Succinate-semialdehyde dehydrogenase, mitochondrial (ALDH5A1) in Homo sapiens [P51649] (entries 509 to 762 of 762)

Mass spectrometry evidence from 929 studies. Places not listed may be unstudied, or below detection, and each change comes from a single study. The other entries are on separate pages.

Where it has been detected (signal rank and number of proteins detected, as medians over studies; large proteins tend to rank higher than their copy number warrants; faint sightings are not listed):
* SU.86.86 cells — #5200 of 7900 (1 study)
* LP-1 cells — #5500 of 8100 (1 study)
* SK-MEL-28 cells — #6400 of 11000 (1 study)
* LPS141 cells — #5700 of 8200 (1 study)

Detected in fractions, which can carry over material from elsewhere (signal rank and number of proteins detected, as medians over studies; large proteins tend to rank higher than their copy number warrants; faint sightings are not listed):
* angular gyrus, sarkosyl-insoluble fraction — #180 of 7500 (1 study)
* liver, low-speed pellet — #130 of 3600 (1 study)
* angular gyrus, Sarkosyl-soluble fraction — #140 of 4000 (1 study)
* substantia nigra, synaptosomes — #80 of 1100 (1 study)
* Brodmann area 39 cortex, sarkosyl-insoluble fraction — #86 of 1200 (1 study)
* cerebral cortex, synaptoneurosomes — #250 of 5400 (1 study)
* liver, mitochondria — #75 of 480 (1 study)
* hippocampus, lysis buffer extract — #230 of 4300 (1 study)
* frontal cortex, aggregate-depleted supernatant — #140 of 1500 (1 study)
* middle frontal gyrus, membranes — #170 of 1700 (1 study)
* hippocampus, RIPA buffer extract — #280 of 4200 (1 study)
* brain, total lysate — #160 of 1100 (1 study)
* spinal cord, synaptoneurosomes — #370 of 5500 (1 study)
* retina, lysis buffer extract — #370 of 4400 (1 study)
* white matter, extracellular vesicles — #350 of 3500 (1 study)
* liver, RIPA-soluble fraction — #350 of 2200 (1 study)
* retina, RIPA buffer extract — #540 of 4600 (1 study)
* HEK293T cells, mitochondria — #450 of 2800 (3 studies, 260 to 650)
* cerebral cortex, sarkosyl-insoluble fraction — #370 of 1800 (1 study)
* skeletal muscle, mitochondria-enriched fraction — #290 of 1100 (1 study)
* HEK293 cells, mitochondria — #470 of 2900 (7 studies, 310 to 1300)
* SH-SY5Y cells, mitochondria — #500 of 3000 (1 study)
* substantia nigra, neuromelanin granules — #400 of 1800 (1 study)
* LAPC-4 cells, extracellular vesicles — #740 of 5600 (1 study)
* HEK293F cells, cytoplasm — #810 of 5700 (1 study)
* U2OS cells, mitochondria — #510 of 2100 (1 study)
* K562 cells, mitochondria — #650 of 3100 (1 study)
* brain white matter, myelin — #820 of 4600 (1 study)
* liver, microsomes — #760 of 3800 (1 study)
* Caco-2 cells, membranes — #650 of 2600 (1 study)
* HEK293F cells, microsomes — #770 of 3500 (1 study)
* brain, sarkosyl-insoluble fraction — #690 of 2500 (1 study)
* HEK293 cells, nucleoplasm — #900 of 4000 (1 study)
* PC-3 cells, extracellular vesicles — #900 of 3600 (1 study)
* LNCaP cells, extracellular vesicles — #1100 of 3800 (1 study)
* retinal pigment epithelium, mitochondria-enriched fraction — #1200 of 4100 (1 study)
* glioblastoma cells, mitochondria-associated membranes — #1600 of 7500 (1 study)
* U2OS cells, mitochondria-enriched membranes — #1100 of 3900 (1 study)
* BLaER1 cells, chromatin — #1300 of 4800 (1 study)
* HEK293 cells, soluble fraction — #1300 of 4300 (1 study)
* K562 cells, NP-40-soluble fraction — #1500 of 5400 (1 study)
* metastatic melanoma tissue, extracellular vesicles — #1600 of 6000 (1 study)

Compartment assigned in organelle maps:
* mitochondrion — U2OS cells, NCI-H1975 cells, Flp-In 293 cells, liver, HEK293 cells, THP-1 cells, iNeurons, iPSC-CMs, A549 cells

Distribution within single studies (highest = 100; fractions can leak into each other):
* biliary tract cancer cell lines 100, liver cancer cell lines 22, prostate cancer cell lines 22, breast cancer cell lines 21, down to thyroid cancer cells 8
* MCF7 cells 100, HCC1187 cells 63, HCC70 cells 59, LCC2 cells 56, down to BT-549 cells 26
* MCF7 cells 100, SUM149PT cells 60, CAL-51 cells 57, T47D cells 53, down to HCC1143 cells 35
* MDA-MB-468 cells 100, HCC2157 cells 56, MDA-MB-453 cells 53, HCC1599 cells 52, down to BT-549 cells 26
* cortical neurons 100, neural progenitor cells 5
* hepatocytes 100, Kupffer cells 6, hepatic stellate cells 1, liver sinusoidal endothelial cells 1
* RKO cells 100, induced pluripotent stem cells 21, HT-29 cells 21
* embryoid bodies 100, embryonic stem cells 44, foreskin fibroblasts 39
* HL-60 cells 100, KG-1 cells 85, KG-1a cells 60, RS4;11 cells 47, down to MM6 cells 3
* SK-MEL-1 cells 100, SH-4 cells 89, A375 cells 50, G-361 cells 14, down to SK-MEL-3 cells 4
* MN-60 cells 100, COG-LL-355h cells 80, COG-LL-394h cells 61, KARPAS-45 cells 59, down to TALL-104 cells 20
* TT cells 100, KYSE-270 cells 60, COR-L24 cells 42, SU.86.86 cells 9
* spinal cord 100, subplate 81, cerebellar white matter 64, striatum 47
* Caco-2 cells membranes 100
* Jurkat cells 100, HEK293T cells 48, CAL-33 cells 24, SK-N-AS cells 7
* adipocytes 100, white adipose tissue 91, stromal vascular fraction 38
* HEK293T cells 100, U2OS cells 39, HCT116 cells 32, RPE1 cells 28
* HepG2 cells 100, HuH-1 cells 41, SNU-182 cells 32, HuH-6 cells 28, down to HLE cells 1
* MCF7 cells 100, Jurkat cells 87, K562 cells 39, NCI-H2030 cells 33, down to NCI-H1975 cells 5
* Panc 10.05 cells 100, MIA PaCa-2 cells 69, SW1990 cells 67, PANC-1 cells 36, down to HPAC cells 30
* HepG2 cells 100, LNCaP cells 41, Jurkat cells 39, RKO cells 28, down to K562 cells 3
* HepG2 cells 100, HuH-1 cells 41, SNU-182 cells 32, Huh-6 cells 28, down to HLE cells 1
* OVSAHO cells 100, KURAMOCHI cells 70, SK-OV-3 cells 58, NIH:OVCAR-3 cells 40, down to JHOC-5 cells 10
* fractions of neural stem cells: cytosol 100, whole 95, nucleus 27
* fractions of HEK293T cells: whole 100, SEC61b-positive ER membrane vesicles 33, microsomes 31
* fractions of MDA-MB-231 cells: motile vesicles 100, blebbisomes 46, large extracellular vesicles 14, small extracellular vesicles 10

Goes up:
* 22Rv1 prostate cancer cells vs benign RWPE-1 cells, both in MEM [human 22Rv1 prostate cancer cells vs human RWPE-1 benign prostate epithelial cells]: 39x (n=3)
* osteogenic induction for 14 days vs growth medium (day 0), mock control cells [human ASC/TERT1 adipose-derived mesenchymal stem cells carrying an empty vector]: 4.5x (n=3)
* day 70 vs day 0 of differentiation [human cerebral organoids derived from stem cells]: 1.5x (n=4)
* day 120 vs day 0 of differentiation [human cerebral organoids derived from stem cells]: 2.2x (n=4)
* neurons vs neural progenitor cells [cortical neurons differentiated from human induced pluripotent stem cells vs neural progenitor cells differentiated from human induced pluripotent stem cells]: 14x (n=6)
* cortical organoids (IDMA medium) vs undifferentiated iPSCs [10-week cortical organoids differentiated from human induced pluripotent stem cells vs human induced pluripotent stem cells (UCLiOO017-A-1 line)]: 180x (n=3)
* cortical organoids (BrainPhys medium) vs undifferentiated iPSCs [10-week cortical organoids differentiated from human induced pluripotent stem cells vs human induced pluripotent stem cells (UCLiOO017-A-1 line)]: 71x (n=3)
* 14 days of differentiation (PBS) vs undifferentiated [human neural stem cells differentiated in culture for 14 days vs human neural stem cells in culture]: 3.5x (n=3)
* 30 days of differentiation vs undifferentiated stem cells [human neocortex-derived neuroepithelial stem cell cultures]: 22x (n=3)
* 60 days of differentiation vs undifferentiated stem cells [human neocortex-derived neuroepithelial stem cell cultures]: 33x (n=3)
* 90 days of differentiation vs undifferentiated stem cells [human neocortex-derived neuroepithelial stem cell cultures]: 37x (n=3)
* 120 days of differentiation vs undifferentiated stem cells [human neocortex-derived neuroepithelial stem cell cultures]: 13x (n=2)
* rosiglitazone vs solvent control [adipocytes differentiated in culture from stromal vascular fraction cells of human subcutaneous adipose tissue]: 14x (n=7)
* embryoid bodies vs iPSCs [embryoid bodies differentiated from human hi12 iPSCs vs human hi12 induced pluripotent stem cells]: 2.5x (n=3)
* embryoid body differentiation vs undifferentiated stem cells [embryoid bodies differentiated from human H9 embryonic stem cells vs human H9 embryonic stem cells]: 2.2x (n=3)
* UVA irradiation (7 days) vs unirradiated [primary normal human epidermal keratinocytes (NHEK) expanded in culture]: quantified only in UVA 7 d (n=3)
* YRDC knockdown vs control knockdown, both in high threonine medium [human GSC456 glioblastoma stem cells]: 1.5x (n=4)
* gefitinib-resistant HCC827/GR vs parental HCC827 [human HCC827 lung adenocarcinoma cells]: 2.4x (n=3)
* MRPS27 knockout vs wild type [human HEK293 cells]: 1.7x (n=4)
* day 11 vs day 7 of culture [human hematopoietic stem cells cultured ex vivo]: 3.9x (n=4)
* narciclasine (24 h) vs DMSO [human HMC3 microglial cells]: 1.5x (n=3)
* Torin2 (24 h) vs DMSO [human HMC3 microglial cells]: 1.6x (n=3)
* day 7 vs day 0 of differentiation [human imBMEP-A immortalized bone marrow erythroid progenitor cells]: 1.5x (n=8)
* replicative senescent vs proliferative [NP-40-insoluble fraction of human IMR90 lung fibroblasts]: 2.1x (n=4)
* replicative senescent vs proliferative, both ATP-supplemented [NP-40-insoluble fraction of human IMR90 lung fibroblasts]: 2x (n=4)
* replicative senescent vs proliferative [NP-40-soluble fraction of human IMR90 lung fibroblasts]: 2.1x (n=4)
* DMAG-17 (3 days) vs untreated [proliferative early-passage human IMR90 lung fibroblasts]: 1.9x (n=3)
* serum starvation (0.01% FBS, 1 day) vs complete medium [proliferative early-passage human IMR90 lung fibroblasts]: 1.9x (n=3)
* replicative senescence vs proliferative cells [human IMR90 lung fibroblasts]: quantified only in Senescent (n=4)
* replicative senescence vs proliferative [human IMR90 lung fibroblasts]: 2x (n=4)
* replicative senescence vs proliferative, both treated with 8 uM Bortezomib for 4 h [human IMR90 lung fibroblasts]: 2.2x (n=4)
* induced hepatocytes vs iPSCs, both control [induced hepatocytes differentiated from human iPSCs in culture vs human induced pluripotent stem cells]: 7.7x (n=5)
* Ngn2-induced neurons (18 days) vs hiPSCs [human hiPSC-derived Ngn2-induced neurons vs human hiPSCs]: 52x (n=2)
* day 2 vs day 0 of neuronal differentiation [H9 human embryonic stem cells differentiating into induced neurons by NGN2 induction]: 2.2x (n=2)
* day 4 vs day 0 of neuronal differentiation [H9 human embryonic stem cells differentiating into induced neurons by NGN2 induction]: 4.2x (n=2)
* day 6 vs day 0 of neuronal differentiation [H9 human embryonic stem cells differentiating into induced neurons by NGN2 induction]: 4.3x (n=2)
* day 8 vs day 0 of neuronal differentiation [H9 human embryonic stem cells differentiating into induced neurons by NGN2 induction]: 5.9x (n=2); this study has 2 more such comparisons
* 9 days of differentiation vs undifferentiated iPSCs [human iPSC-derived NGN2-induced glial-free excitatory neurons (igNeurons) differentiated from iPSCs]: 3.8x (n=3)
* day 40 neurons vs undifferentiated iPSCs [human iPSC-derived NGN2-induced glial-free excitatory neurons (igNeurons) differentiated from iPSCs]: 91x (n=3)
* day 7 of neuronal induction vs undifferentiated iPSCs [human iPSC-derived cells carrying doxycycline-inducible NGN2, cultured feeder-free]: 1.9x (n=3)
* day 14 of neuronal induction vs undifferentiated iPSCs [human iPSC-derived cells carrying doxycycline-inducible NGN2, cultured feeder-free]: 5.5x (n=3)
* iPSC 201B7 vs parental dermal fibroblasts [human induced pluripotent stem cells 201B7 vs human dermal fibroblasts HDF1388 in culture]: quantified only in iPSC (n=3)
* day 60 vs day 5 of maturation, wild type [human iPSC-derived cardiomyocytes]: 19x (n=3)
* day 60 vs day 5 of maturation, cTnC D65A mutant [human iPSC-derived cardiomyocytes]: 3.5x (n=3)
* day 17 of differentiation vs day 0 [human induced pluripotent stem cells differentiated into keratinocytes in culture]: 2x (n=5)
* day 10 of neuronal differentiation vs undifferentiated iPSCs [human KOLF2.1J iPSCs differentiated into neurons in culture]: 2.9x (n=5)
* day 14 of neuronal differentiation vs undifferentiated iPSCs [human KOLF2.1J iPSCs differentiated into neurons in culture]: 5.6x (n=5)
* day 21 of neuronal differentiation vs undifferentiated iPSCs [human KOLF2.1J iPSCs differentiated into neurons in culture]: 10x (n=5)
* day 28 of neuronal differentiation vs undifferentiated iPSCs [human KOLF2.1J iPSCs differentiated into neurons in culture]: 13x (n=5)
* day 7 of differentiation vs day 0 iPSCs [human Ff-I01 iPSCs differentiated into hepatocyte-like cells in 2D culture]: 1.4x (n=3)
* day 9 of differentiation vs day 0 iPSCs [human Ff-I01 iPSCs differentiated into hepatocyte-like cells in 2D culture]: 2.4x (n=3)
* day 11 of differentiation vs day 0 iPSCs [human Ff-I01 iPSCs differentiated into hepatocyte-like cells in 2D culture]: 6.1x (n=3)
* day 13 of differentiation vs day 0 iPSCs [human Ff-I01 iPSCs differentiated into hepatocyte-like cells in 2D culture]: 16x (n=3); this study has 2 more such comparisons
* apical-out suspension culture vs Matrigel culture, both in differentiation medium for 6 days [human jejunal enteroids derived from adult stem cells]: 3.3x (n=4)
* PMA vs untreated, in SNORD127-inactivated cells [human K562 cells with SNORD127 gene inactivated]: 1.5x (n=3)
* PMA vs untreated, in SNORD91A-inactivated cells [human K562 cells with SNORD91A gene inactivated]: 1.7x (n=4)
* imatinib-resistant ImR vs parental K562, both drug-free [human K562 chronic myeloid leukemia cells and their imatinib-resistant derivative ImR]: 1.4x (n=4)
* hepatocellular carcinoma vs intrahepatic cholangiocarcinoma on normal liver [fresh-frozen tumour tissue from patients with liver or bile duct cancers]: 2.8x (n=6)
* apalutamide-resistant vs parental [human LNCaP prostate cancer cells grown as 3D organoids in matrix]: 3.8x (n=4)
* LNCaP prostate cancer cells vs benign RWPE-1 cells, both in MEM [human LNCaP prostate cancer cells vs human RWPE-1 benign prostate epithelial cells]: 20x (n=3)
* co-culture with neural progenitor cells vs spheroids alone [human MCF-7 breast cancer cells FACS-sorted from 3D spheroids]: 1.8x (n=4)
* tamoxifen-resistant (TAMR) vs parental, both serum-starved and unstimulated [human MCF7 breast cancer cells]: 1.5x (n=3)
* palbociclib (7 days) vs DMSO, in serum-containing medium [human MDA-MB-231 breast cancer cells]: 1.3x (n=2)
* palbociclib (7 days) vs DMSO, serum-free medium for the last 24 h [human MDA-MB-231 breast cancer cells]: 1.3x (n=3)
* doxycycline-induced EWSR1-FLI1 knockdown vs untreated [human MHH-ES-1 Ewing sarcoma cells with doxycycline-inducible EWSR1-FLI1 shRNA]: 1.8x (n=3)
* E14 (1 µM, 18 h) vs DMSO [human MM.1S multiple myeloma cells]: 2.1x (n=4)
* 100 nM crenolanib vs DMSO control [human MOLM-14 acute myeloid leukemia cells]: 1.3x (n=3)
* interleukin-4 (M2a polarisation) vs M-CSF-only control [surface proteins of human monocyte-derived macrophages differentiated in culture from CD14+ blood monocytes]: 3.1x (n=2)
* ALKAL2 with lorlatinib vs ALKAL2 alone, 24 h [human NB1 neuroblastoma cells]: 1.5x (n=2)
* neural progenitor cells vs pluripotent stem cells [neural progenitor cells differentiated from human induced pluripotent stem cells vs human induced pluripotent stem cells]: 3.7x (n=6)
* day 21 neural stem cells vs day 0 iPSCs [3D neural stem cell spheroids derived from human SBAD2 iPSCs by neural induction vs human SBAD2 induced pluripotent stem cells]: quantified only in D21 control (n=5)
* doxycycline-induced CDS2 knockout vs DMSO vehicle [human OMM2.5 uveal melanoma cells expressing Cas9 with a doxycycline-inducible CDS2 sgRNA]: 1.3x (n=3)
* RMC-7977 (168 h) vs DMSO [human PANC-1 pancreatic cancer cells]: 2.3x (n=3)
* sotorasib (3 days) vs DMSO [human pancreatic ductal adenocarcinoma cells]: 1.6x (n=3)
* day 59 duct-like organoids vs day 13 pancreatic progenitors [pancreatic cells differentiated in vitro from human embryonic stem cell line HUES8]: 1.4x (n=3)
* 5 uM brequinar (7 days) vs DMSO [human PaTu-8902 pancreatic cancer cells]: 1.3x (n=3)
* 5 uM brequinar (24 h) vs DMSO [human PaTu-8988T pancreatic cancer cells]: 1.4x (n=3)
* PC3 prostate cancer cells vs benign RWPE-1 cells, both in MEM [human PC3 prostate cancer cells vs human RWPE-1 benign prostate epithelial cells]: 15x (n=3)
* day 3 vs day 0 of neuronal induction, 2D culture [human ReNcell neural stem cells differentiated into neurons]: 1.6x (n=2)
* day 8 vs day 0 of neuronal induction, 2D culture [human ReNcell neural stem cells differentiated into neurons]: 3.6x (n=2)
* day 18 vs day 0 of neuronal induction, 2D culture [human ReNcell neural stem cells differentiated into neurons]: 5.9x (n=2)
* day 3 vs day 0 of neuronal induction, 3D culture [human ReNcell neural stem cells differentiated into neurons]: 2.2x (n=2); this study has 2 more such comparisons
* rosiglitazone vs DMSO (8 days) [in vitro differentiated human SGBS adipocytes]: 1.7x (n=3)
* 10 µM TBBPS vs DMSO (8 days) [in vitro differentiated human SGBS adipocytes]: 1.6x (n=4)
* 10 µM TCBPS vs DMSO (8 days) [in vitro differentiated human SGBS adipocytes]: 1.6x (n=4)
* retinoic acid (7 days) vs vehicle [human SH-SY5Y neuroblastoma cells]: 1.8x (n=3)
* differentiated vs undifferentiated, wild type [human SH-SY5Y neuroblastoma cells]: 2x (n=3)
* retinoic acid in 10% FBS for 6 days vs undifferentiated [human SH-SY5Y neuroblastoma cells]: 2.4x (n=3)
* retinoic acid then retinoic acid plus TPA in 10% FBS for 6 days vs undifferentiated [human SH-SY5Y neuroblastoma cells]: 2.1x (n=3)
* retinoic acid in 3% FBS for 6 days vs undifferentiated [human SH-SY5Y neuroblastoma cells]: 2.1x (n=3)
* retinoic acid then retinoic acid plus TPA in 3% FBS for 6 days vs undifferentiated [human SH-SY5Y neuroblastoma cells]: 2.1x (n=3)
* differentiation for 10 days vs undifferentiated, wild type [human SH-SY5Y neuroblastoma cells]: 1.8x (n=3)
* FB23-2 (8 µM, 24 h) vs DMSO [patient-derived SU-DIPGXIII diffuse midline glioma cells]: 1.6x (n=3)
* Semliki Forest virus infection vs mock [human THP-1 cells]: 2.2x (n=4)
* MVA infection (12 h) vs mock-infected (12 h) [PMA-differentiated human THP-1 macrophages]: 1.5x (n=2)
* MVA infection with cytosine arabinoside (12 h) vs mock-infected (12 h) [PMA-differentiated human THP-1 macrophages]: 1.5x (n=2)
* PMA-differentiated M0 macrophages vs undifferentiated THP-1 monocytes [PMA-differentiated human THP-1 macrophages vs human THP-1 cells]: 1.5x (n=3)
* 2% DMSO vs N2B27 medium without DMSO [human naive pluripotent stem cells differentiated in 2D culture toward trophectoderm]: 2.2x
* temozolomide for 6 days vs untreated [human U251 glioblastoma cells under continuous temozolomide treatment]: 1.5x (n=5)
* temozolomide for 13 days vs untreated [human U251 glioblastoma cells under continuous temozolomide treatment]: 1.6x (n=5)
* CPSF6 knockdown vs non-silencing control, both at 37 °C [human U-2 OS osteosarcoma cells]: 2x (n=4)
* CPSF6 knockdown vs non-silencing control, both at 32 °C [human U-2 OS osteosarcoma cells]: 1.6x (n=4)
* CPSF6 knockdown vs non-silencing control, both at 39 °C [human U-2 OS osteosarcoma cells]: 2.1x (n=4)
* H2O2 (20 min) vs untreated [chromatin fraction of human U2OS cells]: 1.9x (n=4)
* TA shRNA knockdown vs no knockdown, both with doxycycline for 9 days [human WaGa Merkel cell carcinoma cells]: 1.7x (n=3)

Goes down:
* EBV infection (2 days) vs uninfected [primary B cells isolated from human peripheral blood and cultured]: 1.7x (n=3)
* EBV infection (4 days) vs uninfected [primary B cells isolated from human peripheral blood and cultured]: 3.8x (n=3)
* EBV infection (7 days) vs uninfected [primary B cells isolated from human peripheral blood and cultured]: 4x (n=3)
* EBV infection (14 days) vs uninfected [primary B cells isolated from human peripheral blood and cultured]: 3.7x (n=3)
* EBV infection (28 days) vs uninfected [primary B cells isolated from human peripheral blood and cultured]: 4x (n=3)
* 3D culture vs 2D culture [human C3A hepatocellular carcinoma cells]: 1.5x (n=3)
* hESC-macrophage engraftment vs no macrophages, day 3 [engineered cardiac microtissues from human embryonic stem cell-derived cardiomyocytes and fibroblasts]: 1.9x (n=7)
* hESC-macrophage engraftment vs no macrophages, day 14 [engineered cardiac microtissues from human embryonic stem cell-derived cardiomyocytes and fibroblasts]: 1.6x (n=9)
* 96 h after BCR stimulation vs before stimulation [primary chronic lymphocytic leukemia B cells from peripheral blood of patients, cultured ex vivo]: 1.6x (n=6)
* colorectal cancer vs adenoma [colorectal carcinoma tissue vs colorectal adenoma tissue]: 1.9x (n=30)
* toxic epidermal necrolysis vs healthy skin [pan-cytokeratin-positive keratinocytes laser-microdissected from FFPE skin biopsies of people]: 1.6x (n=5)
* doxycycline-induced EWSR1-ERG knockdown vs untreated [human EW-3 Ewing sarcoma cells with doxycycline-inducible EWSR1-ERG shRNA]: 1.6x (n=3)
* BRG1 knockout after 8 months vs early time point [human HCT116 colorectal cancer cells]: 1.5x (n=2)
* MLN4924 vs DMSO in cysteine-free medium [human HEK293T cells]: 2.3x (n=4)
* PNPLA3-I148M vs wild-type PNPLA3 [human Hep3B hepatoma cells with endogenous PNPLA3 (HiBiT-tagged)]: 1.5x (n=8)
* HNF4A DNA-binding domain deletion vs wild type, at day 9 [hepatic progenitor cells (day 9 of differentiation) derived from human embryonic stem cells]: 4.4x (n=4)
* HNF4A DNA-binding domain deletion vs wild type, at day 16 [immature hepatocytes (day 16 of differentiation) derived from human embryonic stem cells]: 7.9x (n=4)
* sodium butyrate (0.5 mM, 5 days) vs undifferentiated [human HL-60 clone 15 cells]: 1.5x (n=4)
* passage 0 vs day 17 of differentiation [human induced pluripotent stem cells differentiated into keratinocytes in culture]: 2.2x (n=5)
* 1000 nM PTN vs untreated [human iPSC-derived microglia-like cells]: 1.7x (n=4)
* day 4 of differentiation vs day 0 iPSCs [human Ff-I01 iPSCs differentiated into hepatocyte-like cells in 2D culture]: 1.8x (n=2)
* chronic BRAF-inhibitor resistant vs parental, both DMSO-treated [human K029A melanoma cells]: 3.3x (n=3)
* chromophobe renal cell carcinoma tumour vs adjacent healthy kidney tissue [adjacent non-tumour kidney tissue from patients with chromophobe renal cell carcinoma]: 2.6x (n=10)
* day 34 vs day 22 of differentiation [kidney organoids differentiated from human induced pluripotent stem cells]: 1.8x (n=3)
* hepatocellular carcinoma tumor vs adjacent non-tumor tissue [liver tissue from patients with hepatocellular carcinoma]: 2.2x (n=124)
* lymphocyte-rich hepatocellular carcinoma vs adjacent normal tissue [formalin-fixed paraffin-embedded liver tissue from patients with hepatocellular carcinoma]: 1.8x (n=13)
* severe alcohol-related hepatitis vs healthy liver [RIPA-soluble protein fraction of human liver tissue]: 2.4x (n=11)
* severe alcohol-related hepatitis vs alcohol-related cirrhosis [RIPA-soluble protein fraction of human liver tissue]: 1.5x (n=12)
* severe alcohol-related hepatitis vs healthy liver [RIPA-insoluble protein fraction of human liver tissue]: 1.9x (n=11)
* lung tumor vs normal tumor-adjacent tissue [lung tissue of non-small cell lung cancer patients]: 1.6x (n=25)
* large cell neuroendocrine carcinoma vs adenocarcinoma [early-stage non-small cell lung cancer tumours]: 1.5x (n=10)
* classical Hodgkin lymphoma cells vs germinal centre B cells [laser-microdissected cells from FFPE lymph node tissue of a patient with composite lymphoma]: 2.5x (n=4, technical repeats)
* classical Hodgkin lymphoma cells vs small lymphocytic lymphoma cells [laser-microdissected cells from FFPE lymph node tissue of a patient with composite lymphoma]: 2.3x (n=4, technical repeats)
* TR-57 (150 nM, 48 h) vs DMSO vehicle [human MDA-MB-231 triple-negative breast cancer cells]: 7x (n=11)
* pancreatoblastoma vs normal [formalin-fixed paraffin-embedded pancreas tissue from people]: 2.3x (n=9)
* pancreatic ductal adenocarcinoma vs normal [formalin-fixed paraffin-embedded pancreas tissue from people]: 2.9x (n=9)
* pancreatoblastoma vs acinar cell carcinoma [formalin-fixed paraffin-embedded pancreas tissue from people]: 3.1x (n=10)
* 48 h after enzymatic dissociation vs undissociated monolayer [human induced pluripotent stem cell-derived retinal pigment epithelium monolayers]: 1.7x (n=3)
* 32 °C vs 37 °C in CPSF6 knockdown cells [human U-2 OS osteosarcoma cells]: 1.6x (n=4)
* olaparib vs DMSO, both ARH3 knockout with 90 min H2O2 [chromatin fraction of human U2OS ARH3 knockout cells]: 1.8x (n=4)

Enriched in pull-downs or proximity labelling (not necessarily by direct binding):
* MTS-APEX2 labelling pull-down vs negative control [streptavidin pull-downs of biotin-labelled proteins from human HEK293 cells expressing mitochondrial matrix-targeted APEX2]: 41x (n=3)
* anti-SSBP1 antibody vs control IgG [antibody-guided proximity-labeling pull-downs from human HEK293T cells]: quantified only in SSBP1 antibody (n=3)
* anti-TOMM20 antibody vs control IgG [antibody-guided proximity-labeling pull-downs from human HEK293T cells]: 12x (n=3)
* BRG1 immunoprecipitation vs IgG control [nuclear extracts of human embryonic stem cell-derived retinal pigmented epithelium (hES-RPE) cells]: quantified only in BRG1 IP (n=3)

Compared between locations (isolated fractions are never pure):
* primary adipocytes vs stromal vascular fraction [Homo sapiens]: 2.5x higher (n=7)
* density fraction 7 (mitochondria-enriched EVs) vs fraction 4 (endo-lysosomal-enriched EVs) [extracellular vesicles isolated by density gradient from postmortem brain tissue of individuals with Alzheimer's disease]: 2.2x higher (n=8)
* density fraction 8 vs fraction 1 [extracellular vesicles isolated by density gradient from postmortem brain tissue of individuals with Alzheimer's disease]: 3.7x higher (n=5)
* cancer-associated fibroblasts vs cancer cell lines [Homo sapiens]: 6.1x lower (n=3)
* membrane/organelle fraction vs cytosol, resting cells [Homo sapiens CD4+ T cells]: 4.6x higher (n=3)
* isolated cerebral vessels vs bulk cortical tissue [cortical brain tissue of healthy adult humans]: 3.9x lower (n=4)
* FOXJ1-positive vs FOXJ1-negative epithelium [laser-microdissected epithelial cells from human fallopian tube lesions and high-grade serous carcinoma]: 1.8x higher (n=25)
* HCT116 vs HCT15 cells, both with BSA vehicle [Homo sapiens]: 3.4x lower (n=6)
* nuclear fraction vs cytoplasmic fraction [Homo sapiens HEK293F cells]: 5.9x lower (n=4)
* microsomes vs cell lysate [human HEK293T cells expressing cleavable epitope-tagged SEC61b]: 3.3x lower (n=3)
* hepatic stellate cells vs hepatocytes [Homo sapiens]: 140x lower (n=3)
* HepG2 cells vs PH5CH hepatocytes [Homo sapiens]: 22x higher (n=3)
* hiPS cells vs HEK293 cells, both carrying inducible KRAB-dCas9 [Homo sapiens]: 5x lower (n=3)
* KURAMOCHI vs NIHOVCAR3 cells [Homo sapiens]: 1.7x higher (n=6)
* KURAMOCHI vs CAOV3 cells [Homo sapiens]: 2.1x higher (n=6)
* CD44-negative GLAST-negative oligodendrocyte-like cells vs CD44-positive GLAST-positive astrocyte-like cells [sorted cells of the IDH1-mutant astrocytoma-derived line LGG275 after growth factor withdrawal]: 2.1x lower (n=3)
* liver sinusoidal endothelial cells vs hepatocytes [Homo sapiens]: 1600x lower (n=3)
* MCF-7 vs HEK293 cells [Homo sapiens]: 2.2x higher (n=3)
* MoVes vs small EVs [extracellular vesicles from human MDA-MB-231 breast cancer cells]: 10x higher (n=3)
* nucleus vs whole cell input [human neural stem cells]: 3.5x lower (n=4)
* nucleus vs cytosol [human neural stem cells]: 3.7x lower (n=4)
* hSYN1::dTomato+ neurons vs SOX2::EGFP+ progenitors at day 40 [Homo sapiens]: 1.7x higher (n=3)
* hSYN1::dTomato+ neurons vs SOX2::EGFP+ progenitors at day 60 [Homo sapiens]: 1.4x higher (n=3)
* ductal organoids vs exocrine tissue [Homo sapiens]: 3.4x lower (n=2)
* RKO cells vs iPSCs [Homo sapiens]: 4.4x higher (n=3)
* fast-twitch vs slow-twitch fibers, before training [Homo sapiens skeletal muscle fibers]: 1.7x lower (n=5)
* skull vs vertebra [Homo sapiens]: 1.5x higher (n=15)
* spinal cord vs cerebral cortex [formalin-fixed paraffin-embedded mid-gestation human fetal brain tissue (14-16 gestational weeks)]: 3.4x higher (n=6)
* type 2 vs type 1 fibres, before training [Homo sapiens]: 1.7x lower (n=4)
* visceral vs subcutaneous adipose tissue [Homo sapiens]: 2.2x higher (n=32)
* whole adipose tissue vs stromal vascular fraction [Homo sapiens]: 2.4x higher (n=7)
* white matter vs cortex in control brain [laser-microdissected formalin-fixed post-mortem human brain tissue]: 1.5x lower (n=3)